Hoxc6 (Homeobox protein Hox-C6) in Mus musculus [P10629]

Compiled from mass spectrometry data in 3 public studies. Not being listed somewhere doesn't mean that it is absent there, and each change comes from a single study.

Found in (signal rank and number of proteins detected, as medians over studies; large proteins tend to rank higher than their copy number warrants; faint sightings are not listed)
* neural progenitor cells: #3000 of 6300 (1 study)

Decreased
* CYLD-deficient vs wild-type, day 3 of reprogramming, in mouse embryonic fibroblasts and early iPSC colonies during reprogramming with Yamanaka factors: 2x (n=3)
* day 3 vs day 0 of reprogramming, CYLD-deficient, in mouse embryonic fibroblasts and early iPSC colonies during reprogramming with Yamanaka factors: 3.3x (n=3)
* Slc6a6 (TauT) knockout vs wild type, in Lin-negative leukemia stem cells sorted from spleens of leukemic mice: 4x (n=5)